Septin 9 (SEPTIN9), Macaca mulatta

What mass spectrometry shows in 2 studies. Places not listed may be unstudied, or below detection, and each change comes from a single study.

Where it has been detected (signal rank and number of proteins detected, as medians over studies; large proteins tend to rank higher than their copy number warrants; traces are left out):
* thymus [rank 300 of 6800 (1 study)]
* aortic arch [rank 260 of 4800 (1 study)]
* uterus [rank 370 of 4800 (1 study)]
* ovary [rank 410 of 4400 (1 study)]
* carotid artery [rank 470 of 4500 (1 study)]
* cecum [rank 590 of 6500 (1 study)]
* skin of back [rank 560 of 5300 (1 study)]
* supramarginal gyrus [rank 610 of 6200 (1 study)]
* pituitary gland [rank 700 of 7200 (1 study)]
* stomach [rank 710 of 6600 (1 study)]
* superior temporal gyrus [rank 680 of 6000 (1 study)]
* adrenal gland [rank 760 of 7100 (1 study)]
* lung [rank 710 of 6200 (1 study)]
* ileocecum [rank 680 of 5300 (1 study)]
* spleen [rank 760 of 6400 (1 study)]
* thyroid gland [rank 690 of 5000 (1 study)]
* hypothalamus [rank 830 of 6100 (1 study)]
* hippocampus [rank 830 of 5800 (1 study)]
* femoral vein [rank 630 of 3300 (1 study)]
* frontal pole [rank 880 of 6000 (1 study)]
* femoral artery [rank 710 of 3500 (1 study)]
* duodenum [rank 930 of 5900 (1 study)]
* fallopian tube [rank 1100 of 6400 (1 study)]
* kidney [rank 1200 of 5900 (1 study)]
* facial skin [rank 920 of 3400 (1 study)]
* primary visual cortex [rank 720 of 1200 (1 study)]
* dorsolateral prefrontal cortex [rank 700 of 1100 (1 study)]
* liver [rank 1500 of 4900 (1 study)]
* entorhinal cortex [rank 820 of 1300 (1 study)]
* pancreas [rank 1700 of 5300 (1 study)]
* heart [rank 1500 of 3300 (1 study)]